Title: Gallus gallus A0A1D5PFW3, Splicing regulatory glutamic acid and lysine rich protein 1

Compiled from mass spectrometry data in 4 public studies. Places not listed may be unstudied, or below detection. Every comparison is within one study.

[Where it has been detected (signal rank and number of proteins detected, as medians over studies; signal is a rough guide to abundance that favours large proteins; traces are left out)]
chondrogenic micromass culture; rank 2100 of 5900 (1 study)
midbrain; rank 2300 of 5800 (1 study)
bursa of Fabricius (Gallus gallus with Reticuloendotheliosis virus); rank 3500 of 5600 (1 study)

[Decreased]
day 15 vs day 1 of chondrogenic culture [chondrogenic micromass cultures from chicken embryonic limb bud chondroprogenitor cells]: 2.3x (n=3)
day 6 vs day 1 of chondrogenic culture [chondrogenic micromass cultures from chicken embryonic limb bud chondroprogenitor cells]: 1.5x (n=3)

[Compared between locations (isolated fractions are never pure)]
migrasomes (collagen) vs cell body [Gallus gallus embryo cells]: 1.5x lower (n=3)
migrasomes (trypsin) vs cell body [Gallus gallus embryo cells]: 1.4x lower (n=2)